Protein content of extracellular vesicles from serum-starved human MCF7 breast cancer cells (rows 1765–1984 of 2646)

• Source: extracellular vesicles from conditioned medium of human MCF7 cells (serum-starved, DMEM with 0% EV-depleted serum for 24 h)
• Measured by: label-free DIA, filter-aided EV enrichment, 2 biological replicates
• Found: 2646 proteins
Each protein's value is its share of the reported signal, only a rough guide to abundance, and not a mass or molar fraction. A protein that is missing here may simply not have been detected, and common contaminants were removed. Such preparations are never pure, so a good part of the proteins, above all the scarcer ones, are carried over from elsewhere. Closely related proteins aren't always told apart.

| rank | symbol | protein id | protein name | share (ppm) | seen in | known location |
| --- | --- | --- | --- | --- | --- | --- |
| 1765 | FUT8 | Q9BYC5 | Alpha-(1,6)-fucosyltransferase | 44 | 2/2 | Golgi |
| 1766 | TFPI | P10646 | Tissue factor pathway inhibitor | 44 | 2/2 | secreted and microsome membrane |
| 1767 | EPM2AIP1 | Q7L775 | EPM2A-interacting protein 1 | 44 | 2/2 | endoplasmic reticulum |
| 1768 | LARP4 | Q71RC2 | La-related protein 4 | 43 | 2/2 | cytoplasm and stress granule |
| 1769 | PCDHA11 | Q9Y5I1 | Protocadherin alpha-11 | 43 | 2/2 | cell membrane |
| 1770 | EXOSC4 | Q9NPD3 | Exosome complex component RRP41 | 43 | 2/2 | cytoplasm and nucleus |
| 1771 | DYNLRB1 | Q9NP97 | Dynein light chain roadblock-type 1 | 43 | 2/2 | cytoplasm and cytoskeleton |
| 1772 | ARPC5L | Q9BPX5 | Actin-related protein 2/3 complex subunit 5-like protein | 43 | 1/2 | cytoplasm and cytoskeleton |
| 1773 | RRAS | P10301 | Ras-related protein R-Ras | 43 | 1/2 | cell membrane |
| 1774 | LIG1 | P18858 | DNA ligase 1 | 43 | 2/2 | nucleus |
| 1775 | SPINT2 | O43291 | Kunitz-type protease inhibitor 2 | 43 | 2/2 | cell membrane and cytoplasm |
| 1776 | GIT1 | Q9Y2X7 | ARF GTPase-activating protein GIT1 | 43 | 2/2 | cytoplasm and synapse |
| 1777 | NUDT16 | Q96DE0 | U8 snoRNA-decapping enzyme | 43 | 2/2 | nucleus and nucleoplasm |
| 1778 | TPM1 | P09493 | Tropomyosin alpha-1 chain | 43 | 1/2 | cytoplasm and cytoskeleton |
| 1779 | TRMT1 | Q9NXH9 | tRNA (guanine(26)-N(2))-dimethyltransferase | 43 | 2/2 | mitochondrion and nucleus |
| 1780 | SCARB1 | Q8WTV0 | Scavenger receptor class B member 1 | 43 | 2/2 | cell membrane and membrane |
| 1781 | SLK | Q9H2G2 | STE20-like serine/threonine-protein kinase | 43 | 2/2 | cytoplasm |
| 1782 | ZFR | Q96KR1 | Zinc finger RNA-binding protein | 43 | 2/2 | nucleus and cytoplasm |
| 1783 | PPP6R3 | Q5H9R7 | Serine/threonine-protein phosphatase 6 regulatory subunit 3 | 43 | 1/2 | cytoplasm and nucleus |
| 1784 | TP53BP1 | Q12888 | TP53-binding protein 1 | 42 | 2/2 | nucleus and chromosome |
| 1785 | ARRB1 | P49407 | Beta-arrestin-1 | 42 | 2/2 | cytoplasm and nucleus |
| 1786 | EXOC7 | Q9UPT5 | Exocyst complex component 7 | 42 | 2/2 | cytoplasm and cytosol |
| 1787 | IGSF3 | O75054 | Immunoglobulin superfamily member 3 | 42 | 2/2 | membrane |
| 1788 | SPATS2L | Q9NUQ6 | SPATS2-like protein | 42 | 2/2 | cytoplasm and nucleus |
| 1789 | POLA2 | Q14181 | DNA polymerase alpha subunit B | 42 | 2/2 | nucleus |
| 1790 | SSR4 | P51571 | Translocon-associated protein subunit delta | 42 | 2/2 | endoplasmic reticulum |
| 1791 | SGTA | O43765 | Small glutamine-rich tetratricopeptide repeat-containing protein alpha | 42 | 2/2 | cytoplasm and nucleus |
| 1792 | CHAF1B | Q13112 | Chromatin assembly factor 1 subunit B | 42 | 2/2 | nucleus and cytoplasm |
| 1793 | SMAP1 | Q8IYB5 | Stromal membrane-associated protein 1 | 42 | 2/2 | cell membrane |
| 1794 | SYTL1 | Q8IYJ3 | Synaptotagmin-like protein 1 | 42 | 2/2 | cell membrane |
| 1795 | PGRMC1 | O00264 | Membrane-associated progesterone receptor component 1 | 42 | 1/2 | microsome membrane and smooth endoplasmic reticulum membrane |
| 1796 | ATP6V1H | Q9UI12 | V-type proton ATPase subunit H | 42 | 2/2 | cytoplasmic vesicle and clathrin-coated vesicle membrane |
| 1797 | UBE2O | Q9C0C9 | (E3-independent) E2 ubiquitin-conjugating enzyme | 42 | 2/2 | cytoplasm and nucleus |
| 1798 | WDFY1 | Q8IWB7 | WD repeat and FYVE domain-containing protein 1 | 42 | 2/2 | early endosome |
| 1799 | RAE1 | P78406 | mRNA export factor RAE1 | 41 | 2/2 | cytoplasm and nucleus |
| 1800 | CRYZ | Q08257 | Quinone oxidoreductase | 41 | 2/2 | cytoplasm |
| 1801 | OTUD4 | Q01804 | OTU domain-containing protein 4 | 41 | 2/2 | cytoplasm and nucleus |
| 1802 | HADHB | P55084 | Trifunctional enzyme subunit beta, mitochondrial | 41 | 1/2 | mitochondrion and endoplasmic reticulum |
| 1803 | SULT1A1/SULT1A2 | P50225 | Sulfotransferase 1A1 | 41 | 2/2 | cytoplasm |
| 1804 | MAP2K1 | Q02750 | Dual specificity mitogen-activated protein kinase kinase 1 | 41 | 1/2 | cytoplasm and cytoskeleton |
| 1805 | EXOSC1 | Q9Y3B2 | Exosome complex component CSL4 | 41 | 2/2 | nucleus and nucleolus |
| 1806 | LOXL1 | Q08397 | Lysyl oxidase homolog 1 | 41 | 2/2 | secreted and extracellular space |
| 1807 | GRB2 | P62993 | Growth factor receptor-bound protein 2 | 41 | 2/2 | nucleus and cytoplasm |
| 1808 | APOE | P02649 | Apolipoprotein E | 41 | 2/2 | secreted and extracellular space |
| 1809 | THOC5 | Q13769 | THO complex subunit 5 | 41 | 2/2 | nucleus and cytoplasm |
| 1810 | CIRBP | Q14011 | Cold-inducible RNA-binding protein | 41 | 2/2 | nucleus and nucleoplasm |
| 1811 | ZC3HAV1 | Q7Z2W4 | Zinc finger CCCH-type antiviral protein 1 | 41 | 2/2 | cytoplasm and nucleus |
| 1812 | CTNNBL1 | Q8WYA6 | Beta-catenin-like protein 1 | 41 | 2/2 | nucleus and cytoplasm |
| 1813 | GSTK1 | Q9Y2Q3 | Glutathione S-transferase kappa 1 | 41 | 2/2 | peroxisome |
| 1814 | POP4 | O95707 | Ribonuclease P protein subunit p29 | 41 | 2/2 | nucleus and nucleolus |
| 1815 | PSMG2 | Q969U7 | Proteasome assembly chaperone 2 | 41 | 2/2 | nucleus |
| 1816 | SERPINF1 | P36955 | Pigment epithelium-derived factor | 41 | 2/2 | secreted and melanosome |
| 1817 | CALM1/CALM2/CALM3 | P0DP23 | Calmodulin-1 | 41 | 2/2 | cytoplasm and cytoskeleton |
| 1818 | TWF2 | Q6IBS0 | Twinfilin-2 | 41 | 2/2 | cytoplasm and cytoskeleton |
| 1819 | INTS13 | Q9NVM9 | Integrator complex subunit 13 | 41 | 2/2 | nucleus and cytoplasm |
| 1820 | BRCC3 | P46736 | Lys-63-specific deubiquitinase BRCC36 | 41 | 2/2 | nucleus and cytoplasm |
| 1821 | PDLIM1 | O00151 | PDZ and LIM domain protein 1 | 40 | 2/2 | cytoplasm and cytoskeleton |
| 1822 | EXOC5 | O00471 | Exocyst complex component 5 | 40 | 2/2 | cytoplasm and midbody |
| 1823 | CHERP | Q8IWX8 | Calcium homeostasis endoplasmic reticulum protein | 40 | 2/2 | cytoplasm and perinuclear region |
| 1824 | STRN4 | Q9NRL3 | Striatin-4 | 40 | 2/2 | cytoplasm |
| 1825 | EPHB4 | P54760 | Ephrin type-B receptor 4 | 40 | 2/2 | cell membrane |
| 1826 | DHX36 | Q9H2U1 | ATP-dependent DNA/RNA helicase DHX36 | 40 | 2/2 | nucleus and cytoplasm |
| 1827 | ERO1A | Q96HE7 | ERO1-like protein alpha | 40 | 2/2 | endoplasmic reticulum and Golgi |
| 1828 | EBNA1BP2 | Q99848 | Probable rRNA-processing protein EBP2 | 40 | 2/2 | nucleus and nucleolus |
| 1829 | SSBP1 | Q04837 | Single-stranded DNA-binding protein, mitochondrial | 40 | 2/2 | mitochondrion |
| 1830 | GRK2 | P25098 | Beta-adrenergic receptor kinase 1 | 40 | 2/2 | cytoplasm and cell membrane |
| 1831 | PDE12 | Q6L8Q7 | 2',5'-phosphodiesterase 12 | 40 | 2/2 | mitochondrion |
| 1832 | NAA50 | Q9GZZ1 | N-alpha-acetyltransferase 50 | 40 | 2/2 | cytoplasm and nucleus |
| 1833 | IK | Q13123 | Protein Red | 40 | 2/2 | nucleus and nucleoplasm |
| 1834 | TYMP | P19971 | Thymidine phosphorylase | 40 | 2/2 |  |
| 1835 | UBQLN1 | Q9UMX0 | Ubiquilin-1 | 40 | 2/2 | cytoplasm and nucleus |
| 1836 | VDAC1 | P21796 | Non-selective voltage-gated ion channel VDAC1 | 39 | 2/2 | mitochondrion and cell membrane |
| 1837 | HIKESHI | Q53FT3 | Protein Hikeshi | 39 | 2/2 | cytoplasm and cytosol |
| 1838 | LARP4B | Q92615 | La-related protein 4B | 39 | 2/2 | cytoplasm and cytosol |
| 1839 | ATP1B3 | P54709 | Sodium/potassium-transporting ATPase subunit beta-3 | 39 | 2/2 | apical cell membrane and basolateral cell membrane |
| 1840 | ENAH | Q8N8S7 | Protein enabled homolog | 39 | 2/2 | cytoplasm and cytoskeleton |
| 1841 | FABP4 | P15090 | Fatty acid-binding protein, adipocyte | 39 | 2/2 | cytoplasm and nucleus |
| 1842 | GNL1 | P36915 | Guanine nucleotide-binding protein-like 1 | 39 | 2/2 |  |
| 1843 | MAD1L1 | Q9Y6D9 | Mitotic spindle assembly checkpoint protein MAD1 | 39 | 2/2 | nucleus and chromosome |
| 1844 | CDC23 | Q9UJX2 | Cell division cycle protein 23 homolog | 39 | 2/2 |  |
| 1845 | SRSF4 | Q08170 | Serine/arginine-rich splicing factor 4 | 39 | 1/2 | nucleus |
| 1846 | NIT2 | Q9NQR4 | Omega-amidase NIT2 | 39 | 2/2 | cytoplasm |
| 1847 | PRPSAP1 | Q14558 | Phosphoribosyl pyrophosphate synthase-associated protein 1 | 39 | 2/2 |  |
| 1848 | FBLL1 | A6NHQ2 | RNA 2'-O-methyltransferase FBLL1 | 39 | 1/2 | nucleus and nucleolus |
| 1849 | SAFB | Q15424 | Scaffold attachment factor B1 | 39 | 2/2 | nucleus |
| 1850 | LRRFIP1 | Q32MZ4 | Leucine-rich repeat flightless-interacting protein 1 | 39 | 2/2 | nucleus and cytoplasm |
| 1851 | ADGRG6 | Q86SQ4 | Adhesion G-protein coupled receptor G6 | 39 | 2/2 | cell membrane |
| 1852 | RNF20 | Q5VTR2 | E3 ubiquitin-protein ligase BRE1A | 39 | 2/2 | nucleus |
| 1853 | CAP2 | P40123 | Adenylyl cyclase-associated protein 2 | 38 | 2/2 | cell membrane |
| 1854 | ABI2 | Q9NYB9 | Abl interactor 2 | 38 | 2/2 | cytoplasm and nucleus |
| 1855 | PADI4 | Q9UM07 | Protein-arginine deiminase type-4 | 38 | 1/2 | cytoplasm and nucleus |
| 1856 | UBE4B | O95155 | Ubiquitin conjugation factor E4 B | 38 | 2/2 | cytoplasm and nucleus |
| 1857 | RAB5A | P20339 | Ras-related protein Rab-5A | 38 | 2/2 | cell membrane and early endosome membrane |
| 1858 | DCAF11 | Q8TEB1 | DDB1- and CUL4-associated factor 11 | 38 | 2/2 |  |
| 1859 | CKB | P12277 | Creatine kinase B-type | 38 | 2/2 | cytoplasm and cytosol |
| 1860 | PTPRS | Q13332 | Receptor-type tyrosine-protein phosphatase S | 38 | 2/2 | cell membrane and cell projection |
| 1861 | AAMP | Q13685 | Angio-associated migratory cell protein | 38 | 2/2 | cell membrane and cytoplasm |
| 1862 | SEC24D | O94855 | Protein transport protein Sec24D | 38 | 2/2 | cytoplasmic vesicle and copii-coated vesicle membrane |
| 1863 | SEC23IP | Q9Y6Y8 | SEC23-interacting protein | 38 | 2/2 | cytoplasmic vesicle and copii-coated vesicle membrane |
| 1864 | RSRC2 | Q7L4I2 | Arginine/serine-rich coiled-coil protein 2 | 38 | 2/2 |  |
| 1865 | VRK1 | Q99986 | Serine/threonine-protein kinase VRK1 | 38 | 2/2 | nucleus and cytoplasm |
| 1866 | PCK2 | Q16822 | Phosphoenolpyruvate carboxykinase [GTP], mitochondrial | 38 | 2/2 | mitochondrion |
| 1867 | PLPBP | O94903 | Pyridoxal phosphate homeostasis protein | 38 | 2/2 |  |
| 1868 | ARMC8 | Q8IUR7 | Armadillo repeat-containing protein 8 | 38 | 2/2 | nucleus and cytoplasm |
| 1869 | STAMBP | O95630 | STAM-binding protein | 38 | 2/2 | nucleus and membrane |
| 1870 | COCH | O43405 | Cochlin | 38 | 2/2 | secreted and extracellular space |
| 1871 | BAG3 | O95817 | BAG family molecular chaperone regulator 3 | 38 | 2/2 | nucleus and cytoplasm |
| 1872 | MMP8 | P22894 | Neutrophil collagenase | 38 | 1/2 | cytoplasmic granule and secreted |
| 1873 | AGFG1 | P52594 | Arf-GAP domain and FG repeat-containing protein 1 | 37 | 2/2 | nucleus and cytoplasmic vesicle |
| 1874 | STRBP | Q96SI9 | Spermatid perinuclear RNA-binding protein | 37 | 2/2 | cytoplasm |
| 1875 | UROD | P06132 | Uroporphyrinogen decarboxylase | 37 | 2/2 | cytoplasm and cytosol |
| 1876 | CEMIP2 | Q9UHN6 | Cell surface hyaluronidase CEMIP2 | 37 | 2/2 | cell membrane |
| 1877 | NCAPH | Q15003 | Condensin complex subunit 2 | 37 | 1/2 | nucleus and cytoplasm |
| 1878 | SRGAP2 | O75044 | SLIT-ROBO Rho GTPase-activating protein 2 | 37 | 2/2 | cell membrane and cell projection |
| 1879 | PNKP | Q96T60 | Bifunctional polynucleotide phosphatase/kinase | 37 | 2/2 | nucleus and chromosome |
| 1880 | AGL | P35573 | Glycogen debranching enzyme | 37 | 2/2 | cytoplasm |
| 1881 | RNMT | O43148 | mRNA cap guanine-N(7) methyltransferase | 37 | 2/2 | nucleus |
| 1882 | PDCL3 | Q9H2J4 | Phosducin-like protein 3 | 37 | 2/2 | cytoplasm and perinuclear region |
| 1883 | RRS1 | Q15050 | Ribosome biogenesis regulatory protein homolog | 37 | 1/2 | nucleus and nucleolus |
| 1884 | MSN | P26038 | Moesin | 37 | 2/2 | cell membrane and cytoplasm |
| 1885 | NACC1 | Q96RE7 | Nucleus accumbens-associated protein 1 | 37 | 2/2 | nucleus and cytoplasm |
| 1886 | RSF1 | Q96T23 | Remodeling and spacing factor 1 | 37 | 2/2 | nucleus |
| 1887 | POLD2 | P49005 | DNA polymerase delta subunit 2 | 37 | 2/2 | nucleus |
| 1888 | MINPP1 | Q9UNW1 | Multiple inositol polyphosphate phosphatase 1 | 37 | 2/2 | endoplasmic reticulum and secreted |
| 1889 | POLR3C | Q9BUI4 | DNA-directed RNA polymerase III subunit RPC3 | 36 | 2/2 | nucleus |
| 1890 | NELFB | Q8WX92 | Negative elongation factor B | 36 | 2/2 | nucleus |
| 1891 | FABP3 | P05413 | Fatty acid-binding protein, heart | 36 | 1/2 | cytoplasm |
| 1892 | PRPF39 | Q86UA1 | Pre-mRNA-processing factor 39 | 36 | 2/2 | nucleus |
| 1893 | MPP7 | Q5T2T1 | MAGUK p55 subfamily member 7 | 36 | 2/2 | membrane and lateral cell membrane |
| 1894 | PRRC1 | Q96M27 | Protein PRRC1 | 36 | 2/2 | Golgi and cytoplasm |
| 1895 | NUP93 | Q8N1F7 | Nuclear pore complex protein Nup93 | 36 | 2/2 | nucleus and nuclear pore complex |
| 1896 | CCNK | O75909 | Cyclin-K | 36 | 2/2 | nucleus |
| 1897 | OXCT1 | P55809 | Succinyl-CoA:3-ketoacid coenzyme A transferase 1, mitochondrial | 36 | 2/2 | mitochondrion |
| 1898 | ELP2 | Q6IA86 | Elongator complex protein 2 | 36 | 2/2 | cytoplasm and nucleus |
| 1899 | ATP2B1 | P20020 | Plasma membrane calcium-transporting ATPase 1 | 36 | 2/2 | cell membrane and basolateral cell membrane |
| 1900 | PDIA4 | P13667 | Protein disulfide-isomerase A4 | 36 | 1/2 | endoplasmic reticulum and melanosome |
| 1901 | NECAP2 | Q9NVZ3 | Adaptin ear-binding coat-associated protein 2 | 36 | 2/2 | cytoplasmic vesicle and clathrin-coated vesicle membrane |
| 1902 | VANGL1 | Q8TAA9 | Vang-like protein 1 | 36 | 2/2 | cell membrane |
| 1903 | CANX | P27824 | Calnexin | 36 | 2/2 | endoplasmic reticulum and mitochondrion |
| 1904 | PODXL | O00592 | Podocalyxin | 36 | 2/2 | apical cell membrane and cell projection |
| 1905 | RALA | P11233 | Ras-related protein Ral-A | 36 | 2/2 | cell membrane and cleavage furrow |
| 1906 | ALAD | P13716 | Delta-aminolevulinic acid dehydratase | 36 | 2/2 | cytoplasm and cytosol |
| 1907 | ARHGAP17 | Q68EM7 | Rho GTPase-activating protein 17 | 35 | 2/2 | membrane and cytoplasm |
| 1908 | LRWD1 | Q9UFC0 | Leucine-rich repeat and WD repeat-containing protein 1 | 35 | 2/2 | nucleus and chromosome |
| 1909 | UBXN7 | O94888 | UBX domain-containing protein 7 | 35 | 2/2 | nucleus |
| 1910 | DLD | P09622 | Dihydrolipoyl dehydrogenase, mitochondrial | 35 | 2/2 | mitochondrion and nucleus |
| 1911 | ARL1 | P40616 | ADP-ribosylation factor-like protein 1 | 35 | 2/2 | Golgi and membrane |
| 1912 | PPP1R37 | O75864 | Protein phosphatase 1 regulatory subunit 37 | 35 | 1/2 |  |
| 1913 | ZC3H14 | Q6PJT7 | Zinc finger CCCH domain-containing protein 14 | 35 | 2/2 | nucleus and cytoplasm |
| 1914 | TPR | P12270 | Nucleoprotein TPR | 35 | 2/2 | nucleus and nuclear pore complex |
| 1915 | EPS8L1 | Q8TE68 | Epidermal growth factor receptor kinase substrate 8-like protein 1 | 35 | 2/2 | cytoplasm |
| 1916 | STXBP1 | P61764 | Syntaxin-binding protein 1 | 35 | 2/2 | cytoplasm and cytosol |
| 1917 | GRHPR | Q9UBQ7 | Glyoxylate reductase/hydroxypyruvate reductase | 35 | 2/2 |  |
| 1918 | PRP4K | Q13523 | Serine/threonine-protein kinase PRP4 homolog | 35 | 2/2 | nucleus and chromosome |
| 1919 | SSR1 | P43307 | Translocon-associated protein subunit alpha | 35 | 2/2 | endoplasmic reticulum |
| 1920 | KLC2 | Q9H0B6 | Kinesin light chain 2 | 35 | 2/2 | cytoplasm and cytoskeleton |
| 1921 | ZC3H13 | Q5T200 | Zinc finger CCCH domain-containing protein 13 | 35 | 2/2 | nucleus and nucleoplasm |
| 1922 | ROCK1 | Q13464 | Rho-associated protein kinase 1 | 35 | 2/2 | cytoplasm and cytoskeleton |
| 1923 | CRISPLD2 | Q9H0B8 | Cysteine-rich secretory protein LCCL domain-containing 2 | 35 | 2/2 | secreted |
| 1924 | EXOSC9 | Q06265 | Exosome complex component RRP45 | 35 | 2/2 | cytoplasm and nucleus |
| 1925 | RB1 | P06400 | Retinoblastoma-associated protein | 35 | 2/2 | nucleus and cytoplasm |
| 1926 | PIK3R1 | P27986 | Phosphatidylinositol 3-kinase regulatory subunit alpha | 35 | 2/2 |  |
| 1927 | PTPRK | Q15262 | Receptor-type tyrosine-protein phosphatase kappa | 34 | 2/2 | cell junction and adherens junction |
| 1928 | ZFPL1 | O95159 | Zinc finger protein-like 1 | 34 | 2/2 | Golgi |
| 1929 | ITGAV | P06756 | Integrin alpha-V | 34 | 2/2 | cell membrane and cell junction |
| 1930 | ARMH3 | Q5T2E6 | Armadillo-like helical domain-containing protein 3 | 34 | 2/2 | Golgi and cytoplasm |
| 1931 | NR2C2AP | Q86WQ0 | Nuclear receptor 2C2-associated protein | 34 | 2/2 | nucleus |
| 1932 | UBL4A | P11441 | Ubiquitin-like protein 4A | 34 | 2/2 | cytoplasm and cytosol |
| 1933 | SPIN1 | Q9Y657 | Spindlin-1 | 34 | 2/2 | nucleus and nucleolus |
| 1934 | RFX1 | P22670 | MHC class II regulatory factor RFX1 | 34 | 2/2 | nucleus |
| 1935 | ATP6AP1 | Q15904 | V-type proton ATPase subunit S1 | 34 | 2/2 | endoplasmic reticulum and cytoplasmic vesicle |
| 1936 | KYNU | Q16719 | Kynureninase | 34 | 2/2 | cytoplasm and cytosol |
| 1937 | PACSIN2 | Q9UNF0 | Protein kinase C and casein kinase substrate in neurons protein 2 | 34 | 2/2 | cytoplasm and cytoskeleton |
| 1938 | NEO1 | Q92859 | Neogenin | 34 | 2/2 | cell membrane |
| 1939 | CHMP4A | Q9BY43 | Charged multivesicular body protein 4a | 34 | 2/2 | cytoplasmic vesicle membrane and late endosome membrane |
| 1940 | WDR82 | Q6UXN9 | WD repeat-containing protein 82 | 34 | 2/2 | nucleus and chromosome |
| 1941 | SHPK | Q9UHJ6 | Sedoheptulokinase | 34 | 2/2 | cytoplasm |
| 1942 | PHB2 | Q99623 | Prohibitin-2 | 34 | 2/2 | mitochondrion and cytoplasm |
| 1943 | CCND3 | P30281 | G1/S-specific cyclin-D3 | 34 | 2/2 | nucleus and cytoplasm |
| 1944 | HK2 | P52789 | Hexokinase-2 | 34 | 2/2 | mitochondrion and cytoplasm |
| 1945 | HDAC1 | Q13547 | Histone deacetylase 1 | 34 | 1/2 | nucleus |
| 1946 | DHX8 | Q14562 | ATP-dependent RNA helicase DHX8 | 34 | 2/2 | nucleus |
| 1947 | CCDC9 | Q9Y3X0 | Coiled-coil domain-containing protein 9 | 34 | 2/2 |  |
| 1948 | SCYL1 | Q96KG9 | N-terminal kinase-like protein | 33 | 2/2 | cytoplasm and cytoskeleton |
| 1949 | LSM14B | Q9BX40 | Protein LSM14 homolog B | 33 | 2/2 | cytoplasm and cytoplasmic ribonucleoprotein granule |
| 1950 | ARHGEF1 | Q92888 | Rho guanine nucleotide exchange factor 1 | 33 | 2/2 | cytoplasm and membrane |
| 1951 | SYMPK | Q92797 | Symplekin | 33 | 2/2 | cytoplasm and cytoskeleton |
| 1952 | ARID2 | Q68CP9 | AT-rich interactive domain-containing protein 2 | 33 | 2/2 | nucleus |
| 1953 | RTF2 | Q9BY42 | Replication termination factor 2 | 33 | 2/2 | chromosome |
| 1954 | FN3KRP | Q9HA64 | Ketosamine-3-kinase | 33 | 2/2 |  |
| 1955 | XAB2 | Q9HCS7 | Pre-mRNA-splicing factor SYF1 | 33 | 2/2 | nucleus |
| 1956 | INTS11 | Q5TA45 | Integrator complex subunit 11 | 33 | 2/2 | nucleus and cytoplasm |
| 1957 | PPFIA1 | Q13136 | Liprin-alpha-1 | 33 | 2/2 | cytoplasm and cell cortex |
| 1958 | QSOX2 | Q6ZRP7 | Sulfhydryl oxidase 2 | 33 | 2/2 | membrane and secreted |
| 1959 | CFH | P08603 | Complement factor H | 33 | 2/2 | secreted |
| 1960 | DCUN1D1 | Q96GG9 | DCN1-like protein 1 | 33 | 2/2 | nucleus and cytoplasm |
| 1961 | PRG4 | Q92954 | Proteoglycan 4 | 33 | 2/2 | secreted |
| 1962 | ARFIP1 | P53367 | Arfaptin-1 | 33 | 2/2 | Golgi |
| 1963 | AIFM1 | O95831 | Apoptosis-inducing factor 1, mitochondrial | 33 | 2/2 | mitochondrion and cytoplasm |
| 1964 | HBS1L | Q9Y450 | HBS1-like protein | 33 | 2/2 | cytoplasm |
| 1965 | RNF40 | O75150 | E3 ubiquitin-protein ligase BRE1B | 33 | 2/2 | nucleus |
| 1966 | PSIP1 | O75475 | PC4 and SFRS1-interacting protein | 33 | 2/2 | nucleus |
| 1967 | INPPL1 | O15357 | Phosphatidylinositol 3,4,5-trisphosphate 5-phosphatase 2 | 33 | 2/2 | cytoplasm and cytosol |
| 1968 | SBNO1 | A3KN83 | Protein strawberry notch homolog 1 | 33 | 2/2 | nucleus |
| 1969 | MEAK7 | Q6P9B6 | MTOR-associated protein MEAK7 | 33 | 2/2 | membrane and cytoplasm |
| 1970 | ATG16L1 | Q676U5 | Autophagy-related protein 16-1 | 32 | 2/2 | cytoplasm and preautophagosomal structure membrane |
| 1971 | ELF1 | P32519 | ETS-related transcription factor Elf-1 | 32 | 2/2 | nucleus |
| 1972 | CDK7 | P50613 | Cyclin-dependent kinase 7 | 32 | 2/2 | nucleus and cytoplasm |
| 1973 | TRIM24 | O15164 | Transcription intermediary factor 1-alpha | 32 | 2/2 | nucleus and cytoplasm |
| 1974 | HINT2 | Q9BX68 | Adenosine 5'-monophosphoramidase HINT2 | 32 | 2/2 | mitochondrion |
| 1975 | EFEMP1 | Q12805 | EGF-containing fibulin-like extracellular matrix protein 1 | 32 | 2/2 | secreted and extracellular space |
| 1976 | COTL1 | Q14019 | Coactosin-like protein | 32 | 2/2 | cytoplasm and cytoskeleton |
| 1977 | LAP3 | P28838 | Cytosol aminopeptidase | 32 | 2/2 | cytoplasm |
| 1978 | MBNL2/MBNL1 | Q5VZF2 | Muscleblind-like protein 2 | 32 | 1/2 | nucleus and cytoplasm |
| 1979 | VPS33B | Q9H267 | Vacuolar protein sorting-associated protein 33B | 32 | 2/2 | late endosome membrane and lysosome |
| 1980 | ARHGEF7 | Q14155 | Rho guanine nucleotide exchange factor 7 | 32 | 2/2 | cell junction and focal adhesion |
| 1981 | PRKCD | Q05655 | Protein kinase C delta type | 32 | 2/2 | cytoplasm and perinuclear region |
| 1982 | PRUNE1 | Q86TP1 | Exopolyphosphatase PRUNE1 | 32 | 2/2 | cytoplasm and nucleus |
| 1983 | MISP | Q8IVT2 | Mitotic interactor and substrate of PLK1 | 32 | 2/2 | cell junction and focal adhesion |
| 1984 | FAM83B | Q5T0W9 | Protein FAM83B | 32 | 2/2 | cytoplasm and membrane |